## Proteins co-purifying with EDS1-YFP versus a TRB1-GFP control from nuclei-enriched Arabidopsis leaf fractions after Pseudomonas syringae avrRps4 infiltration

EDS1 is a lipase-like protein that TIR-domain NLR immune receptors such as the RRS1–RPS4 pair need in order to signal. It forms exclusive heterodimers with its relatives PAD4 or SAG101, which cooperate with the helper NLRs ADR1 and NRG1. Leaves of an eds1 mutant complemented with EDS1-YFP, and of a line expressing the nuclear telomere-binding protein TRB1 fused to GFP as a non-specific binding control, were vacuum-infiltrated with Pseudomonas syringae pv. tomato DC3000 carrying avrRps4, which triggers RRS1–RPS4 immunity. About 8 hours later, nuclei-enriched fractions were prepared and the tagged proteins were captured on anti-GFP beads.

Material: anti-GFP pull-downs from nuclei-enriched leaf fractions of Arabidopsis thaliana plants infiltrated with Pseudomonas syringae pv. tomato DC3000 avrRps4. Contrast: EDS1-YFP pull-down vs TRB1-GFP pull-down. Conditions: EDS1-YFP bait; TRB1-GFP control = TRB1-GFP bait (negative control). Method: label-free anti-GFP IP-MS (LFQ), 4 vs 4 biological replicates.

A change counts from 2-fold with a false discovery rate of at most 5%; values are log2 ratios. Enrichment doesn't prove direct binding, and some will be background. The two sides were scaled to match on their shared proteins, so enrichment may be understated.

Of 929 proteins compared, 40 were enriched.

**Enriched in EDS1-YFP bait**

| Gene name | Description | Log2 fold change | q |
| --- | --- | --- | --- |
| EDS1 | Protein EDS1 | +10.4 | 1e-05 |
| SAG101 | Senescence-associated carboxylesterase 101 | +6.7 | 3e-05 |
| METK4 | S-adenosylmethionine synthase 4 | +3.0 | 0.01 |
| XI-K | Myosin-17 | +2.9 | 0.04 |
| PP2AA3 | Serine/threonine-protein phosphatase 2A 65 kDa regulatory subunit A gamma isoform | +2.6 | 0.03 |
| LRR-RLK | Probable leucine-rich repeat receptor-like serine/threonine-protein kinase At3g14840 | +2.5 | 0.03 |
| HMT-2 | Homocysteine S-methyltransferase 2 | +2.4 | 0.02 |
| BIG5 | Brefeldin A-inhibited guanine nucleotide-exchange protein 5 | +2.4 | 0.01 |
| STN7 | Serine/threonine-protein kinase STN7, chloroplastic | +2.3 | 0.05 |
| BIG | Auxin transport protein BIG | +2.1 | 0.05 |
| CSI1 | Protein CELLULOSE SYNTHASE INTERACTIVE 1 | +2.0 | 0.05 |
| AMY3 | Alpha-amylase 3, chloroplastic | +2.0 | 0.03 |
| PP2AA1 | Serine/threonine-protein phosphatase 2A 65 kDa regulatory subunit A alpha isoform | +2.0 | 0.03 |
| TIF3C1 | Eukaryotic translation initiation factor 3 subunit C | +1.9 | 0.03 |
| At4g38550 | Arabidopsis phospholipase-like protein (PEARLI 4) family | +1.9 | 0.04 |
| CHC2 | Clathrin heavy chain 2 | +1.8 | 0.03 |
| RHM1/RHM3 | Trifunctional UDP-glucose 4,6-dehydratase/UDP-4-keto-6-deoxy-D-glucose 3,5-epimerase/UDP-4-keto-L-rhamnose-reductase RHM1 | +1.8 | 0.04 |
| ASN2 | Asparagine synthetase [glutamine-hydrolyzing] 2 | +1.8 | 0.04 |
| WAK1 | Wall-associated receptor kinase 1 | +1.8 | 0.03 |
| BOU | Mitochondrial carnitine/acylcarnitine carrier-like protein | +1.8 | 0.04 |
| AGD7 | ADP-ribosylation factor GTPase-activating protein AGD7 | +1.8 | 0.04 |
| TPT | Triose phosphate/phosphate translocator TPT, chloroplastic | +1.8 | 0.03 |
| At1g43910 | AAA-ATPase At1g43910 | +1.7 | 0.03 |
| FLOT1 | Flotillin-like protein 1 | +1.7 | 0.02 |
| IQM1 | IQ domain-containing protein IQM1 | +1.7 | 0.04 |
| P5CSA | Delta-1-pyrroline-5-carboxylate synthase A | +1.6 | 0.03 |
| At2g34970 | Trimeric LpxA-like enzyme | +1.6 | 0.04 |
| CHC1 | Clathrin heavy chain 1 | +1.5 | 0.03 |
| SEC31B | Protein transport protein SEC31 homolog B | +1.5 | 0.05 |
| CLPD | Chaperone protein ClpD, chloroplastic | +1.5 | 0.04 |
| LHCA1 | Chlorophyll a-b binding protein 6, chloroplastic | +1.4 | 0.03 |
| MPT3 | Mitochondrial phosphate carrier protein 3, mitochondrial | +1.4 | 0.03 |
| AAC1 | ADP,ATP carrier protein 1, mitochondrial | +1.3 | 0.05 |
| PSAK | Photosystem I reaction center subunit psaK, chloroplastic | +1.3 | 0.05 |
| LHCA4 | Chlorophyll a-b binding protein 4, chloroplastic | +1.1 | 0.05 |

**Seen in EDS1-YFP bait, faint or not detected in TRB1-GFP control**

| Gene name | Name | Replicates detected |
| --- | --- | --- |
| PAD4 | Lipase-like PAD4 | 4/4 |
| At5g66910 | Probable disease resistance protein At5g66910 | 4/4 |
| At3g48640 | unknown protein | 4/4 |
| CAD7 | Cinnamyl alcohol dehydrogenase 7 | 4/4 |
| BCE2 | Lipoamide acyltransferase component of branched-chain alpha-keto acid dehydrogenase complex, mitochondrial | 4/4 |

EDS1's two known heterodimer partners co-purify strongly with it: SAG101 is about 100-fold enriched and PAD4 was detected only with the EDS1 bait. Many of the other, modestly enriched proteins are abundant cytoplasmic, membrane or plastid proteins such as clathrin heavy chains, myosin and PP2A scaffold subunits. Nuclear proteins run lower overall in the EDS1 pull-downs, so these smaller enrichments may partly reflect differences in background binding or in the purity of the crude nuclear fractions rather than specific partners.